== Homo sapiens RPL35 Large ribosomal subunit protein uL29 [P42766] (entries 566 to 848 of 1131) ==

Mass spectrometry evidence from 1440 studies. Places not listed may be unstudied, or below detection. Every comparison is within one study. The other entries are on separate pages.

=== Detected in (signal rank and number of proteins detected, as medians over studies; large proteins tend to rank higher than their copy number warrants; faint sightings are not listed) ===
• bone marrow stromal stem cells; #930 of 3700 (1 study)
• iPSC-derived neural cells; #1400 of 8300 (1 study)
• coronary artery smooth muscle cells; #930 of 3600 (2 studies, 870 to 1000)
• BJ fibroblasts; #780 of 2500 (1 study)
• teratoma; #920 of 3400 (1 study)
• dental pulp stem cells; #1000 of 4400 (1 study)
• low-grade serous ovarian cancer cells; #920 of 3400 (1 study)
• KMS-34 cells; #1100 of 4700 (1 study)
• choroid plexus organoids; #1300 of 6300 (1 study)
• HPAF-II cells; #980 of 3800 (2 studies, 840 to 1100)
• RD cells (Homo sapiens with Enterovirus A71); #810 of 2600 (1 study)
• BPH1 cells; #640 of 1600 (1 study)
• stem cell-derived cardiomyocyte aggregates; #1000 of 4000 (1 study)
• D283 Med cells; #1600 of 9600 (1 study)
• tumor-associated macrophages; #1100 of 4700 (2 studies, 520 to 1700)
• A673 cells; #1300 of 5900 (2 studies, 620 to 1900)
• macrophages; #980 of 3600 (2 studies, 930 to 1000)
• spleen; #930 of 3200 (1 study)
• distal colon; #650 of 1600 (1 study)
• chorionic villi; #640 of 1500 (1 study)
• embryoid bodies; #1400 of 7200 (1 study)
• triple-negative breast cancer cells; #790 of 2300 (1 study)
• MOLT-4 cells; #1200 of 5600 (2 studies, 730 to 1700)
• temporal cortex; #1200 of 5300 (1 study)
• oral squamous cell carcinoma tissue; #690 of 1700 (1 study)
• SiHa cells; #630 of 1400 (1 study)
• HMC3 cells; #1500 of 8100 (2 studies, 1200 to 1800)
• seminal vesicle; #720 of 1800 (1 study)
• peripheral blood mononuclear cells; #1300 of 6100 (4 studies, 360 to 3500)
• breast; #860 of 2600 (5 studies, 530 to 1900)
• HPAC cells; #820 of 2400 (3 studies, 490 to 1800)
• proximal colon; #660 of 1600 (1 study)
• hippocampal graft (Homo sapiens with Mus musculus); #1500 of 7600 (1 study)
• C-28/I2 cells; #1000 of 3800 (1 study)
• Panc 10.05 cells; #1200 of 5500 (1 study)
• endometrial stromal cells; #600 of 1300 (1 study)
• placental villi (Homo sapiens with Zika virus); #960 of 3200 (1 study)
• EBC-1 cells; #1400 of 7100 (1 study)
• PLB-985 cells; #1300 of 5900 (1 study)
• urinary bladder; #950 of 3100 (2 studies, 920 to 980)
• KG-1a cells; #1300 of 6000 (1 study)
• colorectal cancer organoids; #1400 of 6300 (2 studies, 1000 to 1700)
• skeletal muscle; #890 of 2700 (8 studies, middle half 740 to 1100)
• monocytes (Homo sapiens with Zika virus); #920 of 2800 (1 study)
• iPSC-derived cortical neurons; #1300 of 5500 (2 studies, 480 to 2100)
• MCF7 and T47D cells; #1500 of 7400 (1 study)
• iPSC-derived midbrain dopaminergic neurons; #1400 of 6800 (2 studies, 110 to 2800)
• SW1990 cells; #1500 of 7000 (1 study)
• gingiva; #670 of 1400 (1 study)
• MRC-5 cells (Homo sapiens with Simian adenovirus Y25 with Severe acute respiratory syndrome coronavirus 2); #1400 of 5900 (1 study)
• epithelium overlying fibroblastic foci; #890 of 2500 (1 study)
• EOL-1 cells; #1400 of 5900 (1 study)
• monocytes; #980 of 3000 (3 studies, 940 to 1100)
• brain; #1200 of 4700 (5 studies, 690 to 2800)
• ReN-derived astrocytes; #870 of 2300 (1 study)
• Hs 578T cells; #1400 of 5600 (2 studies, 1200 to 1500)
• paraganglioma; #1100 of 3500 (1 study)
• mammary xenograft tumor (Homo sapiens with Mus musculus); #1600 of 8100 (1 study)
• UT-7 cells; #1400 of 5900 (1 study)
• neural stem cell spheroids; #940 of 2600 (1 study)
• lymph node; #820 of 2000 (1 study)
• foreskin fibroblasts; #1300 of 5100 (2 studies, 450 to 2200)
• kidney tubules; #1300 of 5000 (1 study)
• coronary artery; #550 of 880 (1 study)
• proximal tubular epithelial cells; #1500 of 6400 (1 study)
• 3D intestinal model; #600 of 1100 (1 study)
• medulla oblongata; #1000 of 2900 (1 study)
• trophectoderm stem cells; #1000 of 3000 (1 study)
• monocyte-derived dendritic cells; #860 of 2100 (1 study)
• sperm; #1100 of 3300 (8 studies, middle half 510 to 1800)
• cerebellum; #1200 of 3700 (4 studies, 390 to 2100)
• colon submucosa/wall; #1000 of 3000 (1 study)
• CD8+ T cell clones; #1000 of 2800 (1 study)
• sensorimotor cortex; #1100 of 3200 (1 study)
• SNU-C5 cells (Homo sapiens with Escherichia coli); #1800 of 9100 (1 study)
• H4 cells; #1400 of 5100 (1 study)
• liver microtissues; #700 of 1300 (1 study)
• CD34+ bone marrow cells; #1200 of 4100 (1 study)
• meninges; #1000 of 2800 (2 studies, 420 to 1600)
• KGN cells; #1200 of 4100 (3 studies, 590 to 1400)
• KG-1 cells; #1500 of 6000 (1 study)
• decidua; #850 of 1900 (1 study)
• small airway; #1000 of 2600 (1 study)
• cortical organoids; #1400 of 4800 (5 studies, 680 to 1700)
• Ewing sarcoma cells; #1700 of 7300 (1 study)
• skin-derived mast cells; #1300 of 4100 (1 study)
• gastric tumor stroma; #780 of 1500 (1 study)
• placental villi; #1100 of 3200 (1 study)
• high-grade glioma; #1300 of 4600 (1 study)
• trigeminal ganglion; #950 of 2300 (1 study)
• fibroblasts (Homo sapiens with Human betaherpesvirus 5); #1600 of 6900 (1 study)
• iPSC-derived myoblasts; #1500 of 5700 (1 study)
• MAST109 cells; #1900 of 8700 (1 study)
• middle temporal gyrus; #1100 of 3200 (1 study)
• QH cells; #1200 of 3500 (1 study)
• Kasumi-1 cells; #1300 of 4500 (3 studies, 340 to 1400)
• sonicate fluid; #1000 of 2700 (1 study)
• HEL92.1.7 cells; #1500 of 5800 (1 study)
• tear fluid; #1100 of 3100 (4 studies, 680 to 1200)
• skeletal muscle organoids; #620 of 920 (1 study)
• SNU-C5 cells; #1800 of 8000 (1 study)
• DKFZ-BT66 cells; #1500 of 5700 (1 study)
• GAMG cells; #1700 of 7000 (2 studies, 620 to 2800)
• NB4 cells; #1400 of 4900 (2 studies, 1100 to 1700)
• MEL202 R625G-DEG cells; #1800 of 7900 (1 study)
• pancreatic tumor; #1900 of 8200 (2 studies, 900 to 2800)
• kidney; #1100 of 3100 (4 studies, 620 to 1700)
• pancreatic duct-like organoids; #1500 of 5200 (2 studies, 860 to 2100)
• lung microvascular endothelial cells; #1400 of 4600 (1 study)
• NB1 cells; #1900 of 8300 (2 studies, 330 to 3500)
• pancreatic cancer cell lines; #1200 of 3500 (1 study)
• skin; #1200 of 3400 (10 studies, middle half 1000 to 1500)
• UPMD2 cells; #1200 of 3200 (1 study)
• THP-1 macrophages (Homo sapiens with Vaccinia virus); #1800 of 7200 (1 study)
• PANC-1 and stellate cell co-culture; #1000 of 2200 (1 study)
• intestinal epithelial cell monolayers; #1600 of 5500 (1 study)
• cartilage chondrocytes; #1200 of 3100 (1 study)
• brown adipocytes; #1200 of 3100 (1 study)
• blood neutrophils; #1300 of 3800 (9 studies, middle half 1100 to 1600)
• CHP-212 cells; #940 of 1900 (1 study)
• TIG-3 cells; #1800 of 6700 (1 study)
• pancreatic neuroendocrine neoplasm; #1800 of 7000 (1 study)
• OCI-AML5 cells; #1700 of 5900 (1 study)
• medulloblastoma tumor; #2000 of 8300 (1 study)
• GSC456 glioblastoma stem cells; #1800 of 7000 (1 study)
• terminal ileum; #850 of 1500 (1 study)
• tumor; #1700 of 6200 (1 study)
• outer annulus fibrosus; #850 of 1500 (1 study)
• bone marrow leukemic blasts; #1000 of 2200 (1 study)
• MDA-MB-231-LM2 cells; #1600 of 5600 (1 study)
• HFFF2 cells (Homo sapiens with Human betaherpesvirus 5); #1800 of 6800 (1 study)
• semen; #940 of 1800 (1 study)
• ML-2 cells; #1700 of 5800 (1 study)
• skeletal muscle fibers; #1100 of 2400 (3 studies, 600 to 1500)
• visceral adipose tissue; #1100 of 2400 (2 studies, 760 to 1400)
• SET-2 cells; #1700 of 5900 (1 study)
• iPSC-derived retinal pigment epithelium; #2000 of 7600 (1 study)
• 3D intestinal model (Homo sapiens with Entamoeba histolytica); #800 of 1200 (1 study)
• kidney cortex; #1300 of 3100 (3 studies, 56 to 1700)
• frontal cortex; #1700 of 5500 (2 studies, 1100 to 2300)
• 2-cell embryo; #1800 of 6100 (1 study)
• saliva; #800 of 1200 (1 study)
• iPSC-derived neuronal cells; #2000 of 7600 (1 study)
• glomerulus; #1000 of 1900 (3 studies, 730 to 1100)
• meningioma; #1100 of 2100 (1 study)
• hippocampus; #1600 of 4800 (3 studies, 860 to 3100)
• right atrium; #1700 of 5200 (2 studies, 1600 to 1800)
• HFFF-TERT fibroblasts (Homo sapiens with Vaccinia virus); #2000 of 6900 (2 studies, 1700 to 2400)
• left ventricle; #1800 of 5600 (4 studies, 810 to 2200)
• parietal cortex; #1500 of 3700 (1 study)
• Mast97 cells; #2300 of 8700 (1 study)
• HFFF-TERT fibroblasts; #2000 of 6900 (2 studies, 1700 to 2400)
• temporal lobe; #1500 of 3800 (1 study)
• circulating osteoprogenitor cells; #1300 of 2900 (1 study)
• alveoli; #930 of 1400 (1 study)
• adipocytes; #1500 of 3700 (2 studies, 1200 to 1800)
• 451Lu cells; #1600 of 4000 (1 study)
• thoracic aorta; #2100 of 6800 (1 study)
• left atrium; #1800 of 5300 (1 study)
• neutrophils; #1400 of 2900 (3 studies, 1100 to 1700)
• interventricular septum; #1900 of 5400 (1 study)
• HFFF2 cells; #2100 of 6700 (1 study)
• premotor cortex; #1600 of 3700 (1 study)
• umbilical cord blood; #1200 of 2200 (1 study)
• cultured breast cell line; #2200 of 6900 (1 study)
• HCCLM3 cells; #2000 of 5800 (1 study)
• endothelial cells; #1400 of 2700 (2 studies, 270 to 2500)
• T2 cells; #1800 of 4700 (1 study)
• osteosarcoma cells; #2300 of 7100 (1 study)
• giant cell tumor of bone cells; #2300 of 7000 (1 study)
• WaGa cells (Homo sapiens with Merkel cell polyomavirus); #1800 of 4200 (1 study)
• occipital cortex; #1700 of 3800 (1 study)
• MKN cells; #1300 of 2200 (1 study)
• white matter; #1700 of 3600 (3 studies, 1100 to 2900)
• HFFF-TERT fibroblasts (Homo sapiens with human cytomegalovirus); #2100 of 5800 (1 study)
• retinal pigment epithelium; #2400 of 7100 (1 study)
• entorhinal cortex; #2000 of 4800 (1 study)
• chronic lymphocytic leukemia cells; #1800 of 4000 (2 studies, 1300 to 2300)
• HFFF-TERT fibroblasts (Homo sapiens with Human betaherpesvirus 5); #2400 of 7000 (2 studies, 1900 to 3000)
• craniopharyngioma; #1800 of 3600 (1 study)
• 92-1 cells; #1600 of 2900 (1 study)
• NUGC cells; #1400 of 2200 (1 study)
• internal thoracic artery endothelial cells; #1600 of 3000 (1 study)
• iPSC-derived endothelial cells; #2400 of 6700 (1 study)
• bladder cancer cell lines; #2100 of 4900 (1 study)
• cervical squamous cell carcinoma cells; #2400 of 6300 (1 study)
• NCI-H929 cells; #2800 of 8500 (1 study)
• bronchoalveolar lavage fluid; #1700 of 3300 (2 studies, 1100 to 2300)
• hepatocyte-like cells; #1700 of 3300 (1 study)
• IMR-32 cells; #1700 of 3200 (1 study)
• lentoid bodies; #2800 of 8700 (1 study)
• urothelial tumor cells; #1900 of 3700 (1 study)
• prefrontal cortex; #2900 of 8500 (1 study)
• urothelial tumoroids; #1900 of 3800 (1 study)
• meibomian gland carcinoma cells; #1900 of 3800 (1 study)
• LN-229 cells; #1700 of 2900 (1 study)
• muscle-tendon tissue; #1700 of 3000 (1 study)
• lymphoblastoid cells; #1900 of 3600 (2 studies, 1500 to 2400)
• B cells; #2200 of 4900 (2 studies, 1800 to 2700)
• OCI-Ly1 cells; #2900 of 7900 (1 study)
• JJN-3 cells; #3100 of 8400 (1 study)
• pluripotent stem cell-derived neurons; #2200 of 4100 (1 study)
• A549-hACE2 cells; #2900 of 6700 (1 study)
• A549-hACE2 cells (Homo sapiens with Severe acute respiratory syndrome coronavirus 2); #2900 of 6700 (1 study)
• BeWo b30 cells; #2200 of 4000 (1 study)
• SCaBER cells; #2600 of 5400 (1 study)
• colon mucosa; #2000 of 3000 (1 study)
• KBM-7 cells; #3100 of 7500 (1 study)
• pancreatic tumor epithelium; #2000 of 3200 (1 study)
• SNU-423 cells; #2900 of 6600 (1 study)
• femoral artery; #2200 of 3600 (1 study)
• medulloblastoma; #3200 of 7700 (2 studies, 1900 to 4400)
• TEX cells; #3100 of 6800 (1 study)
• RC-K8 cells; #3300 of 7800 (1 study)
• retina; #2500 of 4100 (2 studies, 1400 to 3600)
• temporal artery; #2500 of 4200 (1 study)
• occipital artery; #2500 of 4200 (1 study)
• cancer cell lines; #3300 of 6900 (2 studies, 1600 to 5000)
• PeTa cells; #2400 of 3700 (1 study)
• testis; #3100 of 5700 (1 study)
• Hep3B2.1-7 cells; #3500 of 6600 (1 study)
• K029A cells; #3600 of 6600 (1 study)
• LM2 cells; #3800 of 7100 (1 study)
• fibroblasts (Homo sapiens with Murine respirovirus); #4000 of 7300 (1 study)
• kidney tubulointerstitium; #3900 of 6800 (1 study)
• urothelial cells (Homo sapiens with BK polyomavirus); #4600 of 7500 (1 study)
• urothelial cells; #4600 of 7500 (1 study)
• renal proximal tubular epithelial cells (Homo sapiens with BK polyomavirus); #4700 of 7500 (1 study)
• renal proximal tubular epithelial cells; #4800 of 7500 (1 study)

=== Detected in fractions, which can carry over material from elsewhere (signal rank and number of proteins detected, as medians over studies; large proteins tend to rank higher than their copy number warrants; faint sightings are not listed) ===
• HEK293T cells, microsomes; #8 of 6400 (1 study)
• NGP cells, plasma membrane; #19 of 5500 (1 study)
• umbilical vein endothelial cells, mitochondria (Homo sapiens with Acinetobacter baumannii); #16 of 2600 (1 study)
• Huh7 cells, polysomes (Homo sapiens with Poliovirus); #11 of 990 (1 study)
• Huh7 cells, polysomes; #16 of 990 (1 study)
• Huh7 cells, polysomes (Homo sapiens with Zika virus); #16 of 960 (1 study)
• MDA-MB-231 cells, nucleus; #50 of 4600 (1 study)
• mammary epithelial cells, ribosomes; #29 of 880 (1 study)
• umbilical vein endothelial cells, mitochondria; #54 of 2900 (1 study)
• U2OS cells, mitochondria-enriched membranes; #64 of 3900 (1 study)
• Huh7 cells, polysomes (Homo sapiens with Dengue virus); #31 of 880 (1 study)
• BEAS-2B cells, cytoplasm; #65 of 3800 (1 study)
• HL-60 cells, nucleus; #47 of 1900 (1 study)
• virions (Zaire ebolavirus with Homo sapiens); #63 of 3300 (1 study)
• NLF cells, plasma membrane; #84 of 4300 (1 study)
• HEK293F cells, microsomes; #84 of 3500 (1 study)
• fibroblasts, mitochondria-enriched membranes; #79 of 3100 (1 study)
• SH-SY5Y cells, plasma membrane; #97 of 4600 (1 study)
• BEAS-2B cells, nucleus; #91 of 3600 (1 study)
• Expi293F cells, ribosomes; #31 of 410 (1 study)
• HEK293 cells, exported nanoparticle-condensate complexes; #78 of 2500 (1 study)
• 16HBE14o- cells, microvesicles; #100 of 3800 (1 study)
• Kelly cells, plasma membrane; #98 of 3400 (1 study)
• fibroblasts, ribosomes; #34 of 400 (1 study)
• BLaER1 cells, chromatin; #120 of 4800 (1 study)
• HEK293 cells, Sarkosyl-soluble fraction; #110 of 3300 (1 study)
• MDA-MB-231 cells, cytosol; #130 of 4200 (1 study)
• iPSC-derived cardiac fibroblast matrix, decellularized extracellular matrix; #150 of 5700 (1 study)
• foreskin fibroblasts, cytoplasm; #160 of 5900 (1 study)
• ARPE-19 cells, early endosomes; #110 of 2600 (1 study)
• K562 cells, mitochondria insoluble fraction; #110 of 2700 (1 study)
• glioblastoma cells, mitochondria-associated membranes; #190 of 7500 (1 study)
• HPDE6-C7 cells, cell-derived extracellular matrix; #55 of 570 (1 study)
• induced pluripotent stem cells, mitochondria-enriched membranes; #130 of 3300 (1 study)
• stomach, ultrafiltrate fraction (<10 kDa); #48 of 410 (1 study)
• U-87 MG cells, histones; #42 of 320 (1 study)
• ARPE-19 cells, late endosomes; #120 of 2400 (1 study)
• HEK293F cells, cytoplasm; #190 of 5700 (1 study)
• HEK293F cells, sucrose cushion pellet; #110 of 2000 (1 study)
• SK-OV-3 cells, extracellular vesicles; #85 of 1200 (1 study)
• apoptotic bodies, extracellular vesicles; #120 of 2200 (1 study)
• engineered vascular tissue, ECM-enriched extract (guanidine); #240 of 7800 (1 study)
• A549 cells, early endosomes (Homo sapiens with Influenza A virus); #240 of 7400 (1 study)
• rhabdomyosarcoma cells, membranes; #200 of 4500 (1 study)
• IMR-90 cells, insoluble fraction; #250 of 7300 (1 study)
• H1299 cells, nuclear inclusions; #170 of 3300 (1 study)
• U2OS cells, microtubule-enriched residue; #160 of 2800 (1 study)
• AC16 cells, extracellular vesicles; #150 of 2000 (1 study)
• MCF7 cells, cytosol; #97 of 810 (1 study)
• cardiac progenitor cells, extracellular vesicles; #100 of 880 (1 study)
• MDA-MB-231 cells, perchloric acid-soluble fraction; #82 of 540 (1 study)
• HEK293 cells, nucleoplasm; #210 of 3700 (2 studies, 180 to 250)
• kidney organoids, extracellular matrix; #220 of 3500 (1 study)
• IMR-5 cells, plasma membrane; #250 of 4500 (1 study)